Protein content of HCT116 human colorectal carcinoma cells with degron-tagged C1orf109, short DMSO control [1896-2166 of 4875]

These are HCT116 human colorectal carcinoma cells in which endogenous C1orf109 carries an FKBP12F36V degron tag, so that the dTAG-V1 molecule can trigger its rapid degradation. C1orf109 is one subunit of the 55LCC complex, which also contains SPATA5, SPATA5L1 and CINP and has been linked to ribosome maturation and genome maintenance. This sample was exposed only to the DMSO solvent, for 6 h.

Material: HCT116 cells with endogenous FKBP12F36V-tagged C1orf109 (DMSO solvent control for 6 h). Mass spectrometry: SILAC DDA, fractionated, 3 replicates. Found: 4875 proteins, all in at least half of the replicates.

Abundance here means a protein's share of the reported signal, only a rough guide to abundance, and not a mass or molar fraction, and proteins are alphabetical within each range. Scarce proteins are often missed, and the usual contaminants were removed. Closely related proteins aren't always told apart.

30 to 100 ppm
- AARSD1 Alanyl-tRNA editing protein Aarsd1 [Q9BTE6]
- ABCC4 ATP-binding cassette sub-family C member 4 [O15439]
- ABCF3 ATP-binding cassette sub-family F member 3 [Q9NUQ8]
- ACAA2 3-ketoacyl-CoA thiolase, mitochondrial [P42765]
- ACTL6A Actin-like protein 6A [O96019]
- ADD1 Alpha-adducin [P35611]
- ADSS2 Adenylosuccinate synthetase isozyme 2 [P30520]
- AKAP13 A-kinase anchor protein 13 [Q12802]
- AKR1B1 Aldo-keto reductase family 1 member B1 [P15121]
- ALPG Alkaline phosphatase, germ cell type [P10696]
- AP1M2 AP-1 complex subunit mu-2 [Q9Y6Q5]
- APOOL MICOS complex subunit MIC27 [Q6UXV4]
- APP Amyloid-beta precursor protein [P05067]
- ARHGEF7 Rho guanine nucleotide exchange factor 7 [Q14155]
- ARL3 ADP-ribosylation factor-like protein 3 [P36405]
- ARMT1 Damage-control phosphatase ARMT1 [Q9H993]
- ATAD1 Outer mitochondrial transmembrane helix translocase [Q8NBU5]
- ATG16L1 Autophagy-related protein 16-1 [Q676U5]
- ATP13A1 Endoplasmic reticulum transmembrane helix translocase [Q9HD20]
- ATP5MJ ATP synthase F(0) complex subunit j, mitochondrial [P56378]
- ATXN2 Ataxin-2 [Q99700]
- BCAT2 Branched-chain-amino-acid aminotransferase, mitochondrial [O15382]
- BTF3 Transcription factor BTF3 [P20290]
- C12orf57 Protein C10 [Q99622]
- CCDC137 Coiled-coil domain-containing protein 137 [Q6PK04]
- CD59 CD59 glycoprotein [P13987]
- CDC42BPA Serine/threonine-protein kinase MRCK alpha [Q5VT25]
- CDK4 Cyclin-dependent kinase 4 [P11802]
- CHAMP1 Chromosome alignment-maintaining phosphoprotein 1 [Q96JM3]
- CHMP4A Charged multivesicular body protein 4A [E9PQI5]
- CHMP5 Charged multivesicular body protein 5 [Q9NZZ3]
- CHTOP Chromatin target of PRMT1 protein [Q9Y3Y2]
- CIAO2B Cytosolic iron-sulfur assembly component 2B [Q9Y3D0]
- CLASP1 CLIP-associating protein 1 [Q7Z460]
- CLPP ATP-dependent Clp protease proteolytic subunit, mitochondrial [Q16740]
- CMAS N-acylneuraminate cytidylyltransferase [Q8NFW8]
- COPG2 Coatomer subunit gamma-2 [Q9UBF2]
- COPS8 COP9 signalosome complex subunit 8 [Q99627]
- COQ6 Ubiquinone biosynthesis monooxygenase COQ6, mitochondrial [Q9Y2Z9]
- CPSF2 Cleavage and polyadenylation specificity factor subunit 2 [Q9P2I0]
- CRKL Crk-like protein [P46109]
- CSNK1A1 Casein kinase I isoform alpha [P48729]
- CSPG4 Chondroitin sulfate proteoglycan 4 [Q6UVK1]
- CSTF1 Cleavage stimulation factor subunit 1 [Q05048]
- CTPS1 CTP synthase 1 [P17812]
- CYB5R1 NADH-cytochrome b5 reductase 1 [Q9UHQ9]
- DARS2 Aspartate--tRNA ligase, mitochondrial [Q6PI48]
- DCAF1 DDB1- and CUL4-associated factor 1 [Q9Y4B6]
- DCPS m7GpppX diphosphatase [Q96C86]
- DCUN1D1 DCN1-like protein 1 [Q96GG9]
- DDB2 DNA damage-binding protein 2 [Q92466]
- DDRGK1 DDRGK domain-containing protein 1 [Q96HY6]
- DDX10 Probable ATP-dependent RNA helicase DDX10 [Q13206]
- DENR Density-regulated protein [O43583]
- DHCR7 7-dehydrocholesterol reductase [Q9UBM7]
- DHRS7 Dehydrogenase/reductase SDR family member 7 [Q9Y394]
- DHX37 Probable ATP-dependent RNA helicase DHX37 [Q8IY37]
- DIABLO Diablo IAP-binding mitochondrial protein [Q9NR28]
- DNAAF5 Dynein axonemal assembly factor 5 [Q86Y56]
- DNAJC11 DnaJ homolog subfamily C member 11 [Q9NVH1]
- DNMBP Dynamin-binding protein [Q6XZF7]
- DOCK5 Dedicator of cytokinesis protein 5 [Q9H7D0]
- DPM1 Dolichol-phosphate mannosyltransferase subunit 1 [O60762]
- DPP7 Dipeptidyl peptidase 2 [Q9UHL4]
- DRAP1 Dr1-associated corepressor [Q14919]
- DYNLRB1/DYNLRB2 Dynein light chain roadblock-type 1 [Q9NP97]
- ECHDC1 Ethylmalonyl-CoA decarboxylase [Q9NTX5]
- EEA1 Early endosome antigen 1 [Q15075]
- EGFR Epidermal growth factor receptor [P00533]
- EIF4A2 Eukaryotic initiation factor 4A-II [Q14240]
- EML2 Echinoderm microtubule-associated protein-like 2 [O95834]
- ENPP4 Bis(5'-adenosyl)-triphosphatase ENPP4 [Q9Y6X5]
- EPS15L1 Epidermal growth factor receptor substrate 15-like 1 [Q9UBC2]
- ERC1 ELKS/Rab6-interacting/CAST family member 1 [Q8IUD2]
- ERLIN2 Erlin-2 [O94905]
- EXOSC6 Exosome complex component MTR3 [Q5RKV6]
- FAM114A1 Protein NOXP20 [Q8IWE2]
- FDX1 Adrenodoxin, mitochondrial [P10109]
- FTL Ferritin light chain [P02792]
- GAR1 H/ACA ribonucleoprotein complex subunit 1 [Q9NY12]
- GLRX5 Glutaredoxin-related protein 5, mitochondrial [Q86SX6]
- GNAS Guanine nucleotide-binding protein G(s) subunit alpha isoforms XLas [Q5JWF2]
- GNL1 Guanine nucleotide-binding protein-like 1 [P36915]
- GOLGA4 Golgin subfamily A member 4 [Q13439]
- GOLGA5 Golgin subfamily A member 5 [Q8TBA6]
- GPC1 Glypican-1 [P35052]
- GPS1 COP9 signalosome complex subunit 1 [Q13098]
- GTF2B Transcription initiation factor IIB [Q00403]
- HARS2 Histidine--tRNA ligase, mitochondrial [P49590]
- HDDC2 5'-deoxynucleotidase HDDC2 [Q7Z4H3]
- HEBP1 Heme-binding protein 1 [Q9NRV9]
- HEBP2 Heme-binding protein 2 [Q9Y5Z4]
- HEXIM1 Protein HEXIM1 [O94992]
- HMGCL Hydroxymethylglutaryl-CoA lyase, mitochondrial [P35914]
- HYPK Huntingtin-interacting protein K [Q9NX55]
- INTS1 Integrator complex subunit 1 [Q8N201]
- KGD4 Alpha-ketoglutarate dehydrogenase component 4 [P82909]
- KIF4A Chromosome-associated kinesin KIF4A [O95239]
- KLC1 Kinesin light chain [G3V3H3]
- KPNA4 Importin subunit alpha-3 [O00629]
- KRI1 Protein KRI1 homolog [Q8N9T8]
- LARS2 Leucine--tRNA ligase, mitochondrial [Q15031]
- LEMD2 LEM domain-containing protein 2 [Q8NC56]
- LGMN Legumain [Q99538]
- LIG3 DNA ligase 3 [P49916]
- LLPH Protein LLP homolog [Q9BRT6]
- LRRC1 Leucine-rich repeat-containing protein 1 [Q9BTT6]
- LRRFIP2 Leucine-rich repeat flightless-interacting protein 2 [Q9Y608]
- LSM6 U6 snRNA-associated Sm-like protein LSm6 [P62312]
- LYPLA1 Acyl-protein thioesterase 1 [O75608]
- MAP1B Microtubule-associated protein 1B [P46821]
- MAP2K1 Dual specificity mitogen-activated protein kinase kinase 1 [Q02750]
- MCCC2 Methylcrotonoyl-CoA carboxylase beta chain, mitochondrial [Q9HCC0]
- MESD LRP chaperone MESD [Q14696]
- MFAP1 Microfibrillar-associated protein 1 [P55081]
- MGST3 Glutathione S-transferase 3, mitochondrial [O14880]
- MIA3 Transport and Golgi organization protein 1 homolog [Q5JRA6]
- MOV10 Helicase MOV-10 [Q9HCE1]
- MRPL17 Large ribosomal subunit protein bL17m [Q9NRX2]
- MRPL40 Large ribosomal subunit protein mL40 [Q9NQ50]
- MRPL41 Large ribosomal subunit protein mL41 [Q8IXM3]
- MRPL43 Large ribosomal subunit protein mL43 [Q8N983]
- MRPL47 Large ribosomal subunit protein uL29m [Q9HD33]
- MRPL48 Large ribosomal subunit protein mL48 [Q96GC5]
- MRPL57 Large ribosomal subunit protein mL63 [Q9BQC6]
- MRPS12 Small ribosomal subunit protein uS12m [O15235]
- MRPS16 Small ribosomal subunit protein bS16m [Q9Y3D3]
- MRPS17 Small ribosomal subunit protein uS17m [Q9Y2R5]
- MRPS2 Small ribosomal subunit protein uS2m [Q9Y399]
- MRPS25 Small ribosomal subunit protein mS25 [P82663]
- MRPS26 Small ribosomal subunit protein mS26 [Q9BYN8]
- MT-ATP8 ATP synthase F(0) complex subunit 8 [P03928]
- MTOR Serine/threonine-protein kinase mTOR [P42345]
- NAA25 N-alpha-acetyltransferase 25, NatB auxiliary subunit [Q14CX7]
- NAPRT Nicotinate phosphoribosyltransferase [Q6XQN6]
- NDRG3 Protein NDRG3 [Q9UGV2]
- NDUFAF2 NADH dehydrogenase [ubiquinone] 1 alpha subcomplex assembly factor 2 [Q8N183]
- NDUFAF4 NADH dehydrogenase [ubiquinone] 1 alpha subcomplex assembly factor 4 [Q9P032]
- NDUFB5 NADH dehydrogenase [ubiquinone] 1 beta subcomplex subunit 5, mitochondrial [O43674]
- NDUFB6 NADH dehydrogenase [ubiquinone] 1 beta subcomplex subunit 6 [O95139]
- NDUFS5 NADH dehydrogenase [ubiquinone] iron-sulfur protein 5 [O43920]
- NEMF Ribosome quality control complex subunit NEMF [O60524]
- NFIC Nuclear factor 1 C-type [P08651]
- NGDN Neuroguidin [Q8NEJ9]
- NHERF2 Na(+)/H(+) exchange regulatory cofactor NHE-RF2 [Q15599]
- NHP2 H/ACA ribonucleoprotein complex subunit 2 [Q9NX24]
- NLRP2 NACHT, LRR and PYD domains-containing protein 2 [Q9NX02]
- NPM3 Nucleoplasmin-3 [O75607]
- NRDC Nardilysin [O43847]
- NTMT1 N-terminal Xaa-Pro-Lys N-methyltransferase 1 [Q9BV86]
- NUBP2 Cytosolic Fe-S cluster assembly factor NUBP2 [Q9Y5Y2]
- NUFIP2 FMR1-interacting protein NUFIP2 [Q7Z417]
- NUP160 Nuclear pore complex protein Nup160 [Q12769]
- NUP50 Nuclear pore complex protein Nup50 [Q9UKX7]
- OSBPL3 Oxysterol-binding protein-related protein 3 [Q9H4L5]
- OXA1L Mitochondrial inner membrane protein OXA1L [Q15070]
- PALM2AKAP2 PALM2-AKAP2 fusion protein [Q9Y2D5]
- PARP4 Protein mono-ADP-ribosyltransferase PARP4 [Q9UKK3]
- PCYT1A Choline-phosphate cytidylyltransferase A [P49585]
- PDE12 2',5'-phosphodiesterase 12 [Q6L8Q7]
- PDS5B Sister chromatid cohesion protein PDS5 homolog B [Q9NTI5]
- PHYKPL 5-phosphohydroxy-L-lysine phospho-lyase [Q8IUZ5]
- PLAA Phospholipase A-2-activating protein [Q9Y263]
- PLCD3 1-phosphatidylinositol 4,5-bisphosphate phosphodiesterase delta-3 [Q8N3E9]
- PLOD3 Multifunctional procollagen lysine hydroxylase and glycosyltransferase LH3 [O60568]
- PLRG1 Pleiotropic regulator 1 [O43660]
- PMM2 Phosphomannomutase 2 [O15305]
- PNPLA6 Patatin-like phospholipase domain-containing protein 6 [Q8IY17]
- POFUT1 GDP-fucose protein O-fucosyltransferase 1 [Q9H488]
- POLDIP2 Polymerase delta-interacting protein 2 [Q9Y2S7]
- POLR1A DNA-directed RNA polymerase I subunit RPA1 [O95602]
- POLR1C DNA-directed RNA polymerases I and III subunit RPAC1 [O15160]
- POLR1G DNA-directed RNA polymerase I subunit RPA34 [O15446]
- POLR2H DNA-directed RNA polymerases I, II, and III subunit RPABC3 [P52434]
- PON2 Serum paraoxonase/arylesterase 2 [Q15165]
- PPIG Peptidyl-prolyl cis-trans isomerase G [Q13427]
- PPIL4 Peptidyl-prolyl cis-trans isomerase-like 4 [Q8WUA2]
- PPP1R13L RelA-associated inhibitor [Q8WUF5]
- PPP1R8 Nuclear inhibitor of protein phosphatase 1 [Q12972]
- PPP4R2 Serine/threonine-protein phosphatase 4 regulatory subunit 2 [Q9NY27]
- PPP6R3 Serine/threonine-protein phosphatase 6 regulatory subunit 3 [Q5H9R7]
- PRKRA Interferon-inducible double-stranded RNA-dependent protein kinase activator A [O75569]
- PRP4K Serine/threonine-protein kinase PRP4 homolog [Q13523]
- PSMB2 Proteasome subunit beta type-2 [P49721]
- PSMD9 26S proteasome non-ATPase regulatory subunit 9 [O00233]
- PSME4 Proteasome activator complex subunit 4 [Q14997]
- PTGFRN Prostaglandin F2 receptor negative regulator [Q9P2B2]
- PTK2 Focal adhesion kinase 1 [Q05397]
- PTP4A1 Protein tyrosine phosphatase type IVA 1 [Q93096]
- PTRH2 Peptidyl-tRNA hydrolase 2, mitochondrial [Q9Y3E5]
- PTRHD1 Putative peptidyl-tRNA hydrolase PTRHD1 [Q6GMV3]
- PXN Paxillin [P49023]
- PYM1 Partner of Y14 and mago [Q9BRP8]
- RAB13 Ras-related protein Rab-13 [P51153]
- RAB3GAP1 Rab3 GTPase-activating protein catalytic subunit [Q15042]
- RAD50 DNA repair protein RAD50 [Q92878]
- RBBP7 Histone-binding protein RBBP7 [Q16576]
- RBM15 RNA-binding protein 15 [Q96T37]
- RCL1 RNA 3'-terminal phosphate cyclase-like protein [Q9Y2P8]
- RELA Transcription factor p65 [Q04206]
- RFC1 Replication factor C subunit 1 [P35251]
- RFC3 Replication factor C subunit 3 [P40938]
- RMDN3 Regulator of microtubule dynamics protein 3 [Q96TC7]
- RPA2 Replication protein A 32 kDa subunit [P15927]
- RPL26L1 Ribosomal protein uL24-like [Q9UNX3]
- RPL36AL Ribosomal protein eL42-like [Q969Q0]
- RPL7L1 Ribosomal protein uL30-like [Q6DKI1]
- RPS29 Small ribosomal subunit protein uS14 [P62273]
- SCAF8 SR-related and CTD-associated factor 8 [Q9UPN6]
- SCAMP3 Secretory carrier-associated membrane protein 3 [O14828]
- SCARB1 Scavenger receptor class B member 1 [Q8WTV0]
- SCD Stearoyl-CoA desaturase [O00767]
- SDC4 Syndecan-4 [P31431]
- SDF4 45 kDa calcium-binding protein [Q9BRK5]
- SEC11A Signal peptidase complex catalytic subunit SEC11A [P67812]
- SEC24A Protein transport protein Sec24A [O95486]
- SEPHS1 Selenide, water dikinase 1 [P49903]
- SH3BP1 SH3 domain-binding protein 1 [Q9Y3L3]
- SLC25A12 Electrogenic aspartate/glutamate antiporter SLC25A12, mitochondrial [O75746]
- SMARCE1 SWI/SNF-related matrix-associated actin-dependent regulator of chromatin subfamily E member 1 [Q969G3]
- SMC4 Structural maintenance of chromosomes protein 4 [Q9NTJ3]
- SMPD4 Sphingomyelin phosphodiesterase 4 [Q9NXE4]
- SMS Spermine synthase [P52788]
- SPINT1 Kunitz-type protease inhibitor 1 [O43278]
- SQSTM1 Sequestosome-1 [Q13501]
- STT3B Dolichyl-diphosphooligosaccharide--protein glycosyltransferase subunit STT3B [Q8TCJ2]
- STUB1 E3 ubiquitin-protein ligase CHIP [Q9UNE7]
- STX7 Syntaxin-7 [O15400]
- SULT1A1 Sulfotransferase 1A1 [P50225]
- SUPV3L1 ATP-dependent RNA helicase SUPV3L1, mitochondrial [Q8IYB8]
- SURF6 Surfeit locus protein 6 [O75683]
- TARDBP TAR DNA-binding protein 43 [Q13148]
- TBC1D4 TBC1 domain family member 4 [O60343]
- TBCB Tubulin-folding cofactor B [Q99426]
- TBCD Tubulin-specific chaperone D [Q9BTW9]
- TEX10 Testis-expressed protein 10 [Q9NXF1]
- TKFC Triokinase/FMN cyclase [Q3LXA3]
- TMED5 Transmembrane emp24 domain-containing protein 5 [Q9Y3A6]
- TMEM109 Voltage-gated monoatomic cation channel TMEM109 [Q9BVC6]
- TMEM205 Transmembrane protein 205 [Q6UW68]
- TMEM214 Transmembrane protein 214 [Q6NUQ4]
- TMEM63B Mechanosensitive cation channel TMEM63B [Q5T3F8]
- TNIK TRAF2 and NCK-interacting protein kinase [Q9UKE5]
- TNPO3 Transportin-3 [Q9Y5L0]
- TOR1AIP2 Torsin-1A-interacting protein 2 [Q8NFQ8]
- TRIM33 E3 ubiquitin-protein ligase TRIM33 [Q9UPN9]
- TRNT1 CCA tRNA nucleotidyltransferase 1, mitochondrial [Q96Q11]
- TRUB1 Pseudouridylate synthase TRUB1 [Q8WWH5]
- TST Thiosulfate sulfurtransferase [Q16762]
- TSTD1 Thiosulfate:glutathione sulfurtransferase [Q8NFU3]
- TXLNA Alpha-taxilin [P40222]
- UBE2D3 Ubiquitin-conjugating enzyme E2 D3 [P61077]
- UBR5 E3 ubiquitin-protein ligase UBR5 [O95071]
- UBXN1 UBX domain-containing protein 1 [Q04323]
- UBXN4 UBX domain-containing protein 4 [Q92575]
- UFM1 Ubiquitin-fold modifier 1 [P61960]
- USP9X Ubiquitin carboxyl-terminal hydrolase 9X [Q93008]
- VPS13C Intermembrane lipid transfer protein VPS13C [Q709C8]
- VPS25 Vacuolar protein-sorting-associated protein 25 [Q9BRG1]
- VPS28 Vacuolar protein sorting-associated protein 28 homolog [Q9UK41]
- VPS4A Vacuolar protein sorting-associated protein 4A [Q9UN37]
- WDR44 WD repeat-containing protein 44 [Q5JSH3]
- WDR77 Methylosome protein WDR77 [Q9BQA1]
- WRNIP1 ATPase WRNIP1 [Q96S55]
- XRCC1 DNA repair protein XRCC1 [P18887]
- YTHDC1 YTH domain-containing protein 1 [Q96MU7]
- YTHDF3 YTH domain-containing family protein 3 [Q7Z739]
- ZC3H6 Zinc finger CCCH domain-containing protein 6 [P61129]
- ZNF185 Zinc finger protein 185 [O15231]
- ZNF622 Cytoplasmic 60S subunit biogenesis factor ZNF622 [Q969S3]
- ZW10 Centromere/kinetochore protein zw10 homolog [O43264]